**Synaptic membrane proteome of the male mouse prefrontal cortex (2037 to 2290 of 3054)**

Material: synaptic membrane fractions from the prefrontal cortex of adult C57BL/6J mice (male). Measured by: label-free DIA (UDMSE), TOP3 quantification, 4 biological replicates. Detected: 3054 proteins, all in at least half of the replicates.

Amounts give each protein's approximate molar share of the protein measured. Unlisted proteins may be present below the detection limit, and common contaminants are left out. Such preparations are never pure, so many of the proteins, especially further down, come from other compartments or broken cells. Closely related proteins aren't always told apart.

Lamin-B2 (Lmnb2): 79 ppm, known location: nucleus; Acyl-CoA:lysophosphatidylglycerol acyltransferase 1 (Lpgat1): 79 ppm, known location: endoplasmic reticulum; Endoplasmic reticulum-Golgi intermediate compartment protein 1 (Ergic1): 79 ppm, known location: endoplasmic reticulum and Golgi; Metabotropic glutamate receptor 4 (Grm4): 78 ppm, known location: cell membrane; Filamin-A (Flna): 78 ppm, known location: cytoplasm and cell cortex; Progranulin (Grn): 78 ppm, known location: secreted and lysosome; Neurolysin, mitochondrial (Nln): 78 ppm, known location: mitochondrion and cytoplasm; Muscular LMNA-interacting protein (Mlip): 78 ppm, known location: nucleus and pml body; Glycerophosphodiester phosphodiesterase 1 (Gde1): 78 ppm, known location: cell membrane and cytoplasmic vesicle membrane; Carboxypeptidase D (Cpd): 78 ppm, known location: cell membrane; Unconventional myosin-Ib (Myo1b): 78 ppm; Creatine kinase S-type, mitochondrial (Ckmt2): 78 ppm, known location: mitochondrion; ATP-dependent RNA helicase A (Dhx9): 78 ppm, known location: nucleus and nucleoplasm; Tyrosine--tRNA ligase, mitochondrial (Yars2): 77 ppm, known location: mitochondrion; Cytospin-A (Specc1l): 77 ppm, known location: cytoplasm and cytoskeleton; Sorting nexin-6 (Snx6): 77 ppm, known location: early endosome membrane and cytoplasmic vesicle; Far upstream element-binding protein 2 (Khsrp): 77 ppm, known location: nucleus and cytoplasm; Regulator of G-protein signaling 6 (Rgs6): 77 ppm, known location: cytoplasm and cytosol; Neuroligin 4-like (Nlgn4l): 77 ppm, known location: cell membrane and postsynaptic cell membrane; Protein phosphatase 1 regulatory subunit 21 (Ppp1r21): 77 ppm, known location: early endosome; Vacuolar protein sorting-associated protein 41 homolog (Vps41): 77 ppm, known location: endosome membrane and late endosome membrane; Eukaryotic translation initiation factor 2 subunit 2 (Eif2s2): 77 ppm, known location: cytoplasm and cytosol; Centrosome-associated protein 350 (Cep350): 77 ppm, known location: cytoplasm and cytoskeleton; Cysteine and histidine-rich domain-containing protein 1 (Chordc1): 77 ppm; Gamma-aminobutyric acid receptor subunit gamma-2 (Gabrg2): 77 ppm, known location: postsynaptic cell membrane and cell membrane; Latexin (Lxn): 77 ppm, known location: cytoplasm; Megakaryocyte-associated tyrosine-protein kinase (Matk): 76 ppm, known location: cytoplasm and membrane; PALM2-AKAP2 fusion protein (Pakap): 76 ppm, known location: apical cell membrane.
Small ribosomal subunit protein mS23 (Mrps23): 76 ppm, known location: mitochondrion; Tight junction protein 2 (Tjp2): 76 ppm, known location: cell junction and adherens junction; Low-density lipoprotein receptor-related protein 1B (Lrp1b): 76 ppm, known location: membrane; Adenylate kinase 4, mitochondrial (Ak4): 76 ppm, known location: mitochondrion; Semaphorin-4A (Sema4a): 76 ppm, known location: cell membrane; Coiled-coil domain-containing protein 186 (Ccdc186): 76 ppm; Large ribosomal subunit protein mL37 (Mrpl37): 76 ppm, known location: mitochondrion; Stromal membrane-associated protein 2 (Smap2): 76 ppm, known location: cytoplasm; Unconventional myosin-X (Myo10): 75 ppm, known location: cytoplasm and cytosol; Chromodomain-helicase-DNA-binding protein 2 (Chd2): 75 ppm, known location: nucleus; Sodium bicarbonate cotransporter 3 (Slc4a7): 75 ppm, known location: basolateral cell membrane and apical cell membrane; RNA-binding protein 39 (Rbm39): 75 ppm, known location: nucleus; Protein phosphatase 1 regulatory subunit 12A (Ppp1r12a): 75 ppm, known location: cytoplasm and cytoskeleton; Chromodomain-helicase-DNA-binding protein 9 (Chd9): 75 ppm, known location: cytoplasm and nucleus; Cell cycle and apoptosis regulator protein 2 (Ccar2): 75 ppm, known location: nucleus and cytoplasm; Small ribosomal subunit protein mS29 (Dap3): 75 ppm, known location: mitochondrion; NACHT and WD repeat domain-containing protein 2 (Nwd2): 75 ppm; Guanylate cyclase soluble subunit beta-1 (Gucy1b1): 75 ppm, known location: cytoplasm; NADH dehydrogenase [ubiquinone] 1 alpha subcomplex assembly factor 4 (Ndufaf4): 75 ppm, known location: mitochondrion and membrane; Aspartyl/asparaginyl beta-hydroxylase (Asph): 75 ppm, known location: endoplasmic reticulum and sarcoplasmic reticulum membrane; Arf-GAP domain and FG repeat-containing protein 2 (Agfg2): 75 ppm; Importin-5 (Ipo5): 75 ppm, known location: cytoplasm and nucleus; RAB11-binding protein RELCH (Relch): 75 ppm, known location: recycling endosome and Golgi; Centlein (Cntln): 75 ppm, known location: cytoplasm and cytoskeleton; Serine/threonine-protein phosphatase 2A 55 kDa regulatory subunit B gamma isoform (Ppp2r2c): 75 ppm; Exocyst complex component 8 (Exoc8): 75 ppm, known location: cytoplasm and perinuclear region; Rapamycin-insensitive companion of mTOR (Rictor): 74 ppm, known location: cell membrane and endoplasmic reticulum; V-type proton ATPase subunit F (Atp6v1f): 74 ppm, known location: cytoplasmic vesicle and secretory vesicle.
Sorting nexin-1 (Snx1): 74 ppm, known location: endosome membrane and Golgi; Large ribosomal subunit protein eL38 (Rpl38): 74 ppm, known location: cytoplasm; Large ribosomal subunit protein P2 (Rplp2): 74 ppm; Integrin beta-1 (Itgb1): 74 ppm, known location: cell membrane and cell projection; Methionine aminopeptidase 2 (Metap2): 74 ppm, known location: cytoplasm; Serine/threonine-protein kinase SIK3 (Sik3): 74 ppm, known location: cytoplasm; cAMP-dependent protein kinase catalytic subunit alpha (Prkaca): 74 ppm, known location: cytoplasm and cell membrane; Microtubule cross-linking factor 1 (Mtcl1): 74 ppm, known location: lateral cell membrane and apical cell membrane; Adenosine 5'-monophosphoramidase HINT2 (Hint2): 74 ppm, known location: mitochondrion; Ribose-phosphate pyrophosphokinase 1 (Prps1): 74 ppm; Protocadherin Fat 3 (Fat3): 73 ppm, known location: membrane; Signal transducing adapter molecule 1 (Stam): 73 ppm, known location: cytoplasm and early endosome membrane; Serine/arginine repetitive matrix protein 2 (Srrm2): 73 ppm, known location: nucleus; 11-beta-hydroxysteroid dehydrogenase 1 (Hsd11b1): 73 ppm, known location: endoplasmic reticulum; Kinesin-associated protein 3 (Kifap3): 73 ppm; NMDA receptor synaptonuclear signaling and neuronal migration factor (Nsmf): 73 ppm, known location: nucleus and cytoplasm; Nuclear mitotic apparatus protein 1 (Numa1): 73 ppm, known location: nucleus and nucleoplasm; Sodium channel protein type 8 subunit alpha (Scn8a): 73 ppm, known location: cell membrane and cell projection; Sec1 family domain-containing protein 1 (Scfd1): 73 ppm, known location: cytoplasm and endoplasmic reticulum; Neuronal vesicle trafficking-associated protein 1 (Nsg1): 73 ppm, known location: membrane and Golgi; UMP-CMP kinase 2, mitochondrial (Cmpk2): 73 ppm, known location: mitochondrion; Inorganic pyrophosphatase (Ppa1): 73 ppm, known location: cytoplasm; Transgelin-2 (Tagln2): 73 ppm; HCLS1-associated protein X-1 (Hax1): 72 ppm, known location: mitochondrion and endoplasmic reticulum; Beta-actin-like protein 2 (Actbl2): 72 ppm, known location: cytoplasm and cytoskeleton; Metal transporter CNNM2 (Cnnm2): 72 ppm, known location: cell membrane; Small COPII coat GTPase SAR1A (Sar1a): 72 ppm, known location: endoplasmic reticulum and Golgi; Reticulophagy regulator 2 (Retreg2): 72 ppm, known location: endoplasmic reticulum.
Fibronectin type III and SPRY domain-containing protein 1 (Fsd1): 72 ppm, known location: cytoplasm and cytoskeleton; Transformer-2 protein homolog beta (Tra2b): 72 ppm, known location: nucleus; Serine/threonine-protein phosphatase 2A activator (Ptpa): 72 ppm, known location: cytoplasm and nucleus; Large ribosomal subunit protein eL33 (Rpl35a): 72 ppm, known location: cytoplasm; Activator of 90 kDa heat shock protein ATPase homolog 1 (Ahsa1): 72 ppm, known location: cytoplasm and cytosol; Exocyst complex component 4 (Exoc4): 72 ppm, known location: midbody and midbody ring; Beta-adrenergic receptor kinase 1 (Grk2): 72 ppm, known location: cytoplasm and cell membrane; Ubiquitin-conjugating enzyme E2 variant 2 (Ube2v2): 72 ppm, found in 3 of 4; Cadherin EGF LAG seven-pass G-type receptor 1 (Celsr1): 71 ppm, known location: cell membrane; Peptidyl-prolyl cis-trans isomerase FKBP2 (Fkbp2): 71 ppm, known location: endoplasmic reticulum; Caprin-1 (Caprin1): 71 ppm, known location: cytoplasm and cytoplasmic ribonucleoprotein granule; Serine-threonine kinase receptor-associated protein (Strap): 71 ppm, found in 3 of 4, known location: cytoplasm and nucleus; 2-oxoisovalerate dehydrogenase subunit beta, mitochondrial (Bckdhb): 71 ppm, known location: mitochondrion; Aspartyl aminopeptidase (Dnpep): 71 ppm, known location: cytoplasm; Eukaryotic translation initiation factor 6 (Eif6): 71 ppm, known location: cytoplasm and nucleus; Junctophilin-3 (Jph3): 71 ppm, known location: cell membrane and endoplasmic reticulum; Rho GTPase-activating protein 35 (Arhgap35): 71 ppm, known location: cytoplasm and cytoskeleton; Apoptosis inhibitor 5 (Api5): 71 ppm, known location: nucleus and cytoplasm; Nucleolar pre-ribosomal-associated protein 1 (Urb1): 71 ppm, known location: nucleus and nucleolus; Calcium-independent phospholipase A2-gamma (Pnpla8): 71 ppm, known location: endoplasmic reticulum and mitochondrion; Probable helicase with zinc finger domain (Helz): 70 ppm, known location: nucleus; Acidic leucine-rich nuclear phosphoprotein 32 family member B (Anp32b): 70 ppm, known location: nucleus; Metabotropic glutamate receptor 8 (Grm8): 70 ppm, known location: cell membrane; E3 ubiquitin-protein ligase RNF14 (Rnf14): 70 ppm, known location: cytoplasm and nucleus; Sprouty-related, EVH1 domain-containing protein 2 (Spred2): 70 ppm, known location: cell membrane and cytoplasmic vesicle; Delta(3,5)-Delta(2,4)-dienoyl-CoA isomerase, mitochondrial (Ech1): 70 ppm, known location: mitochondrion and peroxisome; Potassium voltage-gated channel subfamily KQT member 2 (Kcnq2): 70 ppm, known location: cell membrane; Protein phosphatase 1 regulatory subunit 1B (Ppp1r1b): 70 ppm, known location: cytoplasm.
Voltage-dependent L-type calcium channel subunit alpha-1C (Cacna1c): 69 ppm, known location: cell membrane and sarcolemma; Store-operated calcium entry-associated regulatory factor (Saraf): 69 ppm, known location: endoplasmic reticulum; 26S proteasome regulatory subunit 6A (Psmc3): 69 ppm, known location: cytoplasm and nucleus; NIF3-like protein 1 (Nif3l1): 69 ppm, known location: cytoplasm and nucleus; Striatin-interacting protein 1 (Strip1): 69 ppm, known location: cytoplasm; Cyclin-dependent kinase 18 (Cdk18): 69 ppm; Contactin-4 (Cntn4): 69 ppm, known location: cell membrane and secreted; Calcyclin-binding protein (Cacybp): 69 ppm, known location: nucleus and cytoplasm; Protein MTSS 2 (Mtss2): 69 ppm, known location: cytoplasm and cell projection; Phosphatidylinositol-3-phosphate phosphatase MTMR1 (Mtmr1): 69 ppm, known location: cell membrane and cytoplasm; Exocyst complex component 3 (Exoc3): 69 ppm, known location: cytoplasm and perinuclear region; Transformation/transcription domain-associated protein (Trrap): 68 ppm, known location: nucleus; Neogenin (Neo1): 68 ppm, known location: cell membrane; SH3-containing GRB2-like protein 3-interacting protein 1 (Sgip1): 68 ppm, known location: membrane and clathrin-coated pit; SPARC-like protein 1 (Sparcl1): 68 ppm, known location: secreted and extracellular space; Epimerase family protein SDR39U1 (Sdr39u1): 68 ppm; Phospholipid phosphatase-related protein type 3 (Plppr3): 68 ppm, known location: membrane; Glutamate receptor 4 (Gria4): 68 ppm, known location: cell membrane and postsynaptic cell membrane; Roundabout homolog 2 (Robo2): 68 ppm, known location: membrane; 55 kDa erythrocyte membrane protein (Mpp1): 68 ppm, known location: cell membrane and cell projection; Renin receptor (Atp6ap2): 68 ppm, known location: endoplasmic reticulum and lysosome; Microtubule-associated protein 1 light chain 3 alpha (Map1lc3a): 68 ppm, known location: endomembrane system and cytoplasmic vesicle; Dickkopf-related protein 3 (Dkk3): 67 ppm, known location: secreted; Cytosolic non-specific dipeptidase (Cndp2): 67 ppm, known location: cytoplasm; SERPINE1 mRNA-binding protein 1 (Serbp1): 67 ppm, known location: cytoplasm and nucleus; Adenomatous polyposis coli protein (Apc): 67 ppm, known location: cell junction and adherens junction; Phosphatidate cytidylyltransferase, mitochondrial (Tamm41): 67 ppm, known location: mitochondrion; STE20-like serine/threonine-protein kinase (Slk): 67 ppm, known location: cytoplasm.
Plastin-3 (Pls3): 67 ppm, known location: cytoplasm; Hippocalcin-like protein 1 (Hpcal1): 67 ppm, known location: membrane; Membrane-associated phosphatidylinositol transfer protein 1 (Pitpnm1): 67 ppm, known location: cytoplasm and Golgi; Serine/threonine-protein phosphatase 2A 56 kDa regulatory subunit alpha isoform (Ppp2r5a): 67 ppm, known location: cytoplasm and nucleus; Dehydrogenase/reductase SDR family member 4 (Dhrs4): 66 ppm, known location: peroxisome; Pyrroline-5-carboxylate reductase 1, mitochondrial (Pycr1): 66 ppm, known location: mitochondrion; Heterogeneous nuclear ribonucleoprotein A/B (Hnrnpab): 66 ppm, known location: nucleus and cytoplasm; Serine/threonine-protein phosphatase 2A 55 kDa regulatory subunit B beta isoform (Ppp2r2b): 66 ppm, found in 3 of 4, known location: cytoplasm and cytoskeleton; Peripherin (Prph): 66 ppm, known location: cytoplasm and cytoskeleton; Nicotinamide phosphoribosyltransferase (Nampt): 66 ppm, known location: nucleus and cytoplasm; Mesencephalic astrocyte-derived neurotrophic factor (Manf): 66 ppm, known location: secreted and endoplasmic reticulum; Splicing factor U2AF 65 kDa subunit (U2af2): 66 ppm, known location: nucleus; E3 ubiquitin-protein ligase HUWE1 (Huwe1): 66 ppm, known location: cytoplasm and nucleus; Parvalbumin alpha (Pvalb): 66 ppm; Mitogen-activated protein kinase 3 (Mapk3): 66 ppm, known location: cytoplasm and nucleus; Serine/threonine-protein kinase TAO2 (Taok2): 66 ppm, known location: cytoplasmic vesicle membrane and cytoplasm; Protein S100-A1 (S100a1): 66 ppm, known location: cytoplasm and sarcoplasmic reticulum; 26S proteasome non-ATPase regulatory subunit 1 (Psmd1): 65 ppm; Poly(rC)-binding protein 3 (Pcbp3): 65 ppm, known location: cytoplasm; Protein PRRC2C (Prrc2c): 65 ppm, known location: cytoplasm and stress granule; TBC1 domain family member 15 (Tbc1d15): 65 ppm, known location: cytoplasm; Cap-specific mRNA (nucleoside-2'-O-)-methyltransferase 1 (Cmtr1): 65 ppm, known location: nucleus; Amyloid beta precursor like protein 2 (Aplp2): 65 ppm, known location: cell membrane and nucleus; Transmembrane protein 143 (Tmem143): 65 ppm, known location: membrane; Pleckstrin homology domain-containing family H member 1 (Plekhh1): 65 ppm, found in 3 of 4; Ras-related protein Rab-3D (Rab3d): 65 ppm, known location: cell membrane; Tyrosine-protein kinase Fyn (Fyn): 65 ppm, known location: cytoplasm and nucleus; Mitochondrial ubiquitin ligase activator of NFKB 1 (Mul1): 65 ppm, found in 3 of 4, known location: mitochondrion and peroxisome.
Protein FAM234B (Fam234b): 65 ppm, known location: membrane and Golgi; Sterol carrier protein 2 (Scp2): 64 ppm, known location: cytoplasm and peroxisome; Ciliary neurotrophic factor receptor subunit alpha (Cntfr): 64 ppm, known location: cell membrane; ADP-ribosylation factor 4 (Arf4): 64 ppm, known location: Golgi and membrane; Acidic leucine-rich nuclear phosphoprotein 32 family member A (Anp32a): 64 ppm, known location: nucleus and cytoplasm; Exocyst complex component 7 (Exoc7): 64 ppm, known location: cytoplasm and cytosol; Leucine-rich repeat- and IQ domain-containing protein 1 (Lrriq1): 64 ppm; StAR-related lipid transfer protein 9 (Stard9): 64 ppm, known location: cytoplasm and cytoskeleton; DCC-interacting protein 13-alpha (Appl1): 64 ppm, known location: early endosome membrane and nucleus; Bifunctional phosphoribosylaminoimidazole carboxylase/phosphoribosylaminoimidazole succinocarboxamide synthetase (Paics): 64 ppm; DnaJ homolog subfamily B member 6 (Dnajb6): 64 ppm, known location: cytoplasm and perinuclear region; Rho guanine nucleotide exchange factor 9 (Arhgef9): 64 ppm, known location: cytoplasm and postsynaptic density; Secretogranin-2 (Scg2): 64 ppm, known location: secreted; Vesicle-associated membrane protein 7 (Vamp7): 63 ppm, known location: cytoplasmic vesicle and secretory vesicle membrane; Mitogen-activated protein kinase kinase kinase 4 (Map3k4): 63 ppm, known location: cytoplasm and perinuclear region; Gamma-aminobutyric acid receptor subunit alpha-4 (Gabra4): 63 ppm, known location: cell membrane and postsynaptic cell membrane; Rap1 GTPase-activating protein 2 (Rap1gap2): 63 ppm, known location: cytoplasm; SWI/SNF complex subunit SMARCC2 (Smarcc2): 63 ppm, known location: nucleus; CB1 cannabinoid receptor-interacting protein 1 (Cnrip1): 63 ppm; Exocyst complex component 6B (Exoc6b): 63 ppm; Kelch repeat and BTB domain-containing protein 11 (Kbtbd11): 63 ppm; Nucleophosmin (Npm1): 63 ppm, known location: nucleus and nucleolus; F-box/LRR-repeat protein 20 (Fbxl20): 63 ppm, known location: cytoplasm; Phosphatidylinositol 5-phosphate 4-kinase type-2 gamma (Pip4k2c): 62 ppm, known location: endoplasmic reticulum and cytoplasm; Phospholipid scramblase 3 (Plscr3): 62 ppm, known location: mitochondrion and nucleus; Small ribosomal subunit protein uS2 (Rpsa): 62 ppm, known location: cell membrane and cytoplasm; Kinesin-like protein KIF1A (Kif1a): 62 ppm, known location: cytoplasm and cytoskeleton; Leukotriene A-4 hydrolase (Lta4h): 62 ppm, known location: cytoplasm.
Glutathione peroxidase 1 (Gpx1): 62 ppm, known location: cytoplasm and mitochondrion; Charged multivesicular body protein 6 (Chmp6): 62 ppm, known location: endomembrane system and endosome membrane; Chronophin (Pdxp): 62 ppm, known location: cytoplasm and cytosol; SCY1-like protein 2 (Scyl2): 61 ppm, known location: cytoplasmic vesicle and clathrin-coated vesicle; Armadillo repeat-containing protein 6 (Armc6): 61 ppm; NHS-like protein 2 (Nhsl2): 61 ppm; Sorting nexin-2 (Snx2): 61 ppm, known location: early endosome membrane and cell projection; Leucine-rich repeat and fibronectin type III domain-containing protein 1 (Lrfn1): 61 ppm, known location: membrane and synapse; GTP-binding protein Di-Ras1 (Diras1): 61 ppm, known location: cell membrane; Guanine nucleotide-binding protein G(t) subunit alpha-1 (Gnat1): 61 ppm, known location: cell projection and cilium; ATP-dependent RNA helicase DDX3Y (Ddx3y): 61 ppm, known location: cytoplasm and nucleus; Kinesin heavy chain isoform 5A (Kif5a): 61 ppm, known location: cytoplasm and perinuclear region; CD82 antigen (Cd82): 61 ppm, known location: cell membrane and cytoplasmic vesicle; Sulfite oxidase, mitochondrial (Suox): 61 ppm, known location: mitochondrion; NAD(+) hydrolase SARM1 (Sarm1): 61 ppm, known location: cytoplasm and cell projection; Cell division cycle and apoptosis regulator protein 1 (Ccar1): 61 ppm, known location: cytoplasm and perinuclear region; Putative ATP-dependent RNA helicase Pl10 (D1Pas1): 61 ppm; Heterogeneous nuclear ribonucleoprotein A0 (Hnrnpa0): 61 ppm, known location: nucleus; Breast cancer type 2 susceptibility protein homolog (Brca2): 60 ppm, known location: nucleus and cytoplasm; Protein kinase C-binding protein NELL2 (Nell2): 60 ppm, known location: secreted; Tyrosine-protein phosphatase non-receptor type 11 (Ptpn11): 60 ppm, known location: cytoplasm; Methionine--tRNA ligase, mitochondrial (Mars2): 60 ppm, known location: mitochondrion; MAP/microtubule affinity-regulating kinase 3 (Mark3): 60 ppm, known location: cell membrane and cell projection; Rho GTPase-activating protein 26 (Arhgap26): 60 ppm, known location: cell junction and focal adhesion; Volume-regulated anion channel subunit LRRC8A (Lrrc8a): 60 ppm, known location: cell membrane and lysosome; Sphingosine-1-phosphate lyase 1 (Sgpl1): 60 ppm, known location: endoplasmic reticulum; Rab-like protein 6 (Rabl6): 60 ppm, known location: nucleus and cytoplasm; Diacylglycerol kinase zeta (Dgkz): 60 ppm, known location: nucleus and cytoplasm.
Alcohol dehydrogenase class-3 (Adh5): 60 ppm, known location: cytoplasm; Tyrosine-protein kinase receptor TYRO3 (Tyro3): 60 ppm, known location: cell membrane; Tyrosine-protein kinase JAK1 (Jak1): 60 ppm, known location: endomembrane system; Ragulator complex protein LAMTOR2 (Lamtor2): 60 ppm, known location: late endosome membrane and lysosome; C-Jun-amino-terminal kinase-interacting protein 4 (Spag9): 60 ppm, known location: cytoplasm and perinuclear region; LYR motif-containing protein 4 (Lyrm4): 60 ppm, found in 3 of 4, known location: mitochondrion and nucleus; Histone-lysine N-methyltransferase SETD7 (Setd7): 59 ppm, known location: nucleus and chromosome; RNA transcription, translation and transport factor protein (RTRAF): 59 ppm, known location: nucleus and cytoplasm; Myosin-7B (Myh7b): 59 ppm, known location: membrane; Protein RRP5 homolog (Pdcd11): 59 ppm, known location: nucleus and nucleolus; Zinc finger C2HC domain-containing protein 1A (Zc2hc1a): 59 ppm; DnaJ homolog subfamily C member 16 (Dnajc16): 59 ppm, known location: endoplasmic reticulum; Vacuolar protein sorting-associated protein 4A (Vps4a): 59 ppm, known location: late endosome membrane and midbody; Little elongation complex subunit 1 (Ice1): 59 ppm, known location: nucleus and cajal body; Actin-related protein 10 (Actr10): 59 ppm, known location: cytoplasm and cytoskeleton; Histone-lysine N-methyltransferase ASH1L (Ash1l): 59 ppm, known location: nucleus and cell junction; RNA-binding protein 8A (Rbm8a): 59 ppm, known location: nucleus and cytoplasm; Testican-2 (Spock2): 59 ppm, known location: secreted and extracellular space; Serine/threonine-protein kinase TAO1 (Taok1): 59 ppm, known location: cytoplasm; AMP deaminase 2 (Ampd2): 58 ppm; Large ribosomal subunit protein mL65 (Mrps30): 58 ppm, known location: mitochondrion; Heterochromatin protein 1-binding protein 3 (Hp1bp3): 58 ppm, known location: nucleus and chromosome; Small ribosomal subunit protein eS12 (Rps12): 58 ppm, known location: nucleus and nucleolus; Uncharacterized protein KIAA0513 (Kiaa0513): 58 ppm; Vacuolar protein sorting-associated protein 16 homolog (Vps16): 58 ppm, known location: late endosome membrane and lysosome; Uveal autoantigen with coiled-coil domains and ankyrin repeats (Uaca): 58 ppm, known location: nucleus and cytoplasm; Mitogen-activated protein kinase 8 (Mapk8): 58 ppm, known location: cytoplasm and nucleus; Actin-related protein 2/3 complex subunit 5-like protein (Arpc5l): 58 ppm, known location: cytoplasm and cytoskeleton.
Noelin-3 (Olfm3): 58 ppm, known location: secreted and synapse; Large ribosomal subunit protein eL20 (Rpl18a): 58 ppm, known location: cytoplasm.